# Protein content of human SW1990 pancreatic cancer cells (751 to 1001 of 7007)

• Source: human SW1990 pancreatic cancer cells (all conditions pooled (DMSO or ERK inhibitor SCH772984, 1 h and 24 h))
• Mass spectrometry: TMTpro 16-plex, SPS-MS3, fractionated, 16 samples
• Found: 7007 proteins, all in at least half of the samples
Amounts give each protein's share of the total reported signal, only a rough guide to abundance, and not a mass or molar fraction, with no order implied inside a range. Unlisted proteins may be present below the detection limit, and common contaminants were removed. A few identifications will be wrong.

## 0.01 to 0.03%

• ABCF2
• ACTG1
• AIFM1
• AIMP1
• ALAD
• ALDH7A1
• ALDH9A1
• ALYREF
• AP1B1
• AP2M1
• API5
• ARFGEF2
• ARHGAP18
• ARHGEF1
• ARPC2
• ARPC4
• ARPC5
• ATP1B1
• ATP5F1C
• ATP5PD
• ATP6V1B2
• BAG6
• BAIAP2
• BANF1
• BLMH
• BOP1
• BZW2
• CAPZB
• CARS1
• CCDC168
• CCDC6
• CDC42
• CHMP2B
• CLIP1
• CNBP
• CNN2
• CNOT1
• COMT
• COPS4
• COX5A
• CPNE3
• CPT1A
• CRKL
• CTSC
• CUL1
• CYFIP1
• DBNL
• DCTN2
• DDOST
• DDX23
• DDX42
• DDX46
• DNAJC3
• DNAJC8
• DNAJC9
• DNM1L
• DSG2
• DYNC1I2
• DYNC1LI2
• DYNLL1
• DYNLRB1
• ECH1
• ECPAS
• EFHD2
• EGFR
• EHD2
• EIF1AX/EIF1AY
• EIF2A
• EIF3G
• EIF3H
• EIF3I
• EIF3J
• EIF3K
• EPB41L1
• EPB41L2
• ESD
• ETFB
• F3
• FABP5
• FBL
• FEN1
• FERMT1
• FUS
• GALNT2
• GDA
• GLG1
• GLOD4
• GNL1
• GNPNAT1
• GPD2
• GSS
• GSTO1
• GYS1
• HINT1
• HLA-A
• HLA-B
• HLA-C
• HMGA1
• HNRNPH3
• HPRT1
• HSD17B4
• HTATSF1
• IARS2
• IFI16
• IFIT1
• IFIT3
• IL18
• IMUP
• KPNA2
• LARP1
• LMO7
• LRBA
• LSM12
• MACROH2A1
• MAPK1
• MARCKS
• MAT2A
• MAT2B
• MCM5
• MIA3
• MOGS
• MPRIP
• MTDH
• MTHFD2
• MTPN
• NAA50
• NAPG
• NCKAP1
• NDUFS1
• NHERF1
• NIBAN2
• NMT1
• NOMO2
• NOP2
• NPLOC4
• NRAS
• NSF
• NSRP1
• NUCB2
• NUDT21
• NUFIP2
• NUP153
• NUP205
• NUP98
• OGDH
• OPA1
• OSBP
• OSBPL3
• P4HA1
• PARP14
• PBK
• PDCD11
• PDS5B
• PLCB3
• PPP2R2A
• PPP6R3
• PRPF6
• PSMA2
• PSMA3
• PSMA4
• PSMB8
• PSMC1
• PSMD4
• PTCD3
• PXN
• QDPR
• RAB1A
• RAB32
• RAC2
• RAD23B
• RAD50
• RALY
• RAP1B/RAP1BL
• RBM14
• RBM17
• RBM4
• RBP1
• RO60
• ROCK2
• RPL17
• RPL21
• RPL29
• RPL31
• RPS10
• RPS13
• RPS17
• RPS20
• RPS6KA1
• RPS7
• RRS1
• RTRAF
• S100A10
• SCP2
• SCRN1
• SEPTIN7
• SH3GL1
• SKP1
• SLC16A3
• SLC1A5
• SLC25A1
• SLC25A5
• SLFN5
• SLK
• SMARCC2
• SMC2
• SNRPA
• SNU13
• SNX6
• SOD2
• SPAG9
• SPATS2L
• SPECC1L
• SRM
• SRSF11
• SRSF2
• SRSF6
• STAT3
• STT3A
• SUCLG1
• SUCLG2
• SUPT5H
• SUPT6H
• TAP2
• TARDBP
• TFG
• TGFBI
• THRAP3
• TK1
• TM9SF2
• TMPO
• TOMM40
• TRIM16
• TRIP10
• TRIP6
• TTLL12
• TUBA4A
• TXNDC12
• TXNDC5
• TYMP
• UACA
• UBA2
• UBAP2L
• UCHL3
• UNC45A
• UQCRC1
• VAPB
• VARS2
• VASP
• VBP1
• YWHAB
• ZMPSTE24